# Proteome of human RT-112 urothelial carcinoma cells (vector-only control) (1 to 197 of 2573)

RT-112 is a well-differentiated, luminal-type human bladder urothelial carcinoma cell line. These cells carry an empty lentiviral vector with puromycin selection and served as the control in a study of HDAC5 overexpression. Whole-cell lysates were analysed by label-free mass spectrometry.

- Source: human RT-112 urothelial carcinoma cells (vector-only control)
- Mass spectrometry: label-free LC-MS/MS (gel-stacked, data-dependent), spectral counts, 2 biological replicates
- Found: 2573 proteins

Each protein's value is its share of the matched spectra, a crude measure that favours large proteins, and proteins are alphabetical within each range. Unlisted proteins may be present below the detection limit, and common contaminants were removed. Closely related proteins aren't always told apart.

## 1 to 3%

- PLEC

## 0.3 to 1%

- ACTG1
- AHNAK
- CLTC
- DYNC1H1
- FASN
- FLNA
- FLNB
- HSP90AA1
- HSPD1
- KRT7
- MYH9
- MYOF
- PKM
- PRKDC
- SPTAN1
- TUBA1B

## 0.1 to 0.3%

- ACLY
- ACO2
- ACTN1
- ACTN4
- AKR1C1
- ALDH1A3
- ALDOA
- ANXA1
- ANXA2
- ATIC
- ATP1A1
- ATP2A2
- ATP5F1A
- ATP5F1B
- CAD
- CAND1
- CAP1
- CAPN1
- CCT2
- CCT3
- CCT4
- CCT5
- CCT6A
- CCT7
- CCT8
- COPA
- COPB1
- COPB2
- COPG1
- CSE1L
- CTNNA1
- CTNND1
- DDB1
- DDX3X
- DDX5
- DHX9
- EEF1A1
- EEF1G
- EEF2
- EFTUD2
- EIF3A
- EIF3L
- EIF4A1
- EIF4G1
- ENO1
- EPPK1
- EPRS1
- EZR
- FKBP4
- FSCN1
- G6PD
- GANAB
- GAPDH
- GART
- GCN1
- GDI2
- GPD2
- GPI
- H2BC5
- H4C1
- HK1
- HNRNPA1
- HNRNPA2B1
- HNRNPA3
- HNRNPC
- HNRNPK
- HNRNPU
- HSD17B4
- HSP90AB1
- HSP90B1
- HSPA1A
- HSPA4
- HSPA5
- HSPA8
- HSPA9
- HSPB1
- HSPH1
- HYOU1
- IARS1
- IDH1
- IMMT
- IQGAP1
- ITGA6
- ITGB4
- IVL
- JUP
- KHSRP
- KRT18
- KRT19
- KRT8
- LDHA
- LDHB
- LIMA1
- LMNA
- LMNB1
- LRPPRC
- MARS1
- MATR3
- MDH2
- MTHFD1
- MYH14
- MYO1B
- NCL
- NOMO2
- OAT
- P4HB
- PABPC1
- PARP1
- PDIA3
- PDIA4
- PGK1
- PHB1
- PPIA
- PPIB
- PPP1CA
- PRMT1
- PRPF8
- PSMD2
- PYGL
- QARS1
- RARS1
- RNPEP
- RPN1
- RPN2
- RPS3
- SF3B1
- SF3B3
- SLC25A5
- SLC3A2
- SND1
- SNRNP200
- SPTBN1
- SYNCRIP
- TCP1
- TKT
- TLN1
- TPI1
- TUBB
- UBA1
- VARS1
- VCL
- VCP
- VDAC1
- WDR1
- XPO1
- XRCC5
- XRCC6

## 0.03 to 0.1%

- ACTR3
- AP1B1
- CAPN2
- DDX39B
- ERO1A
- GOT2
- GSTP1
- HADHA
- HDLBP
- HUWE1
- IARS2
- ITGA2
- KPNB1
- KTN1
- NUMA1
- NUP205
- PDCD6IP
- PFKL
- PHB2
- PRDX1
- PTBP1
- RACK1
- RPLP0
- RUVBL1
- RUVBL2
- TFRC
- TMPO
- TPR
- TRIM28
- TUFM
- UPF1
- VDAC2
- VPS35

Simple epithelial keratins KRT7, KRT8 and KRT19 rank high alongside cytoskeletal scaffolds such as plectin and filamins, fitting an epithelial line.